c3a.3 – Complement C3a, tandem duplicate 3, Danio rerio

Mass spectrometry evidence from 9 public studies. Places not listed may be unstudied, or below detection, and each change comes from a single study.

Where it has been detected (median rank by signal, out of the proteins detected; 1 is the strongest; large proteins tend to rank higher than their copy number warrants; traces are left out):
- testis	no. 120 of 1100 (1 study)
- atrium	no. 870 of 5300 (1 study)
- sperm	no. 1000 of 4700 (1 study)
- ventricle	no. 1300 of 5000 (1 study)
- liver	no. 1100 of 3000 (2 studies, 3 to 2300)
- embryo	no. 1600 of 2700 (2 studies, 740 to 2400)
- eye	no. 1800 of 2700 (1 study)
- larval trunk	no. 4100 of 6800 (1 study)

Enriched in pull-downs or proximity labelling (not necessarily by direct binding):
- AHA-labeled (4 mM, 48 h) vs unlabeled control, in BONCAT (DBCO-agarose click) pull-downs from whole zebrafish larvae: 7.2x (n=3)